Targeted polar metabolites in the liver of adult zebrafish

Livers were collected from adult zebrafish kept in autoclaved facility water as untreated controls in a study linking the gut microbiome to fatty liver. Polar metabolites were extracted and measured by HILIC liquid chromatography–mass spectrometry in positive ion mode against a fixed panel of about thirty compounds.

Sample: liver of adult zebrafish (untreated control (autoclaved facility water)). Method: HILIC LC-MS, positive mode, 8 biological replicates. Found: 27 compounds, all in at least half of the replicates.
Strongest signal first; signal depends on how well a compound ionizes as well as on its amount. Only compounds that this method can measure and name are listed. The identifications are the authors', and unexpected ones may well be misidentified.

* Creatine
* Betaine
* CAR 2:0
* Phosphocholine
* Carnitine
* Citrulline
* Adenosine
* Inosine
* Phosphocreatine
* Hexanoic acid
* Adenine
* Creatinine
* 1-Methylhistidine
* N6,N6,N6-Trimethyllysine
* 3-Methylhistidine
* Guanosine
* Trigonelline
* Cytidine
* Cystathionine
* Urocanic acid
* 2-Aminoadipic acid
* Guanidinoacetic acid
* N-Acetylglucosamine
* 4-Aminobenzoic acid
* Pyridoxal
* 4-Guanidinobutanoic acid
* Ureidopropionic acid

Acetylcarnitine and phosphocholine are relatively prominent, and guanidinoacetic acid, the creatine precursor that the liver methylates, is detected at a higher share than in the other tissues. Creatine still gives the largest peak, but peak areas depend on ionization and are not direct concentrations.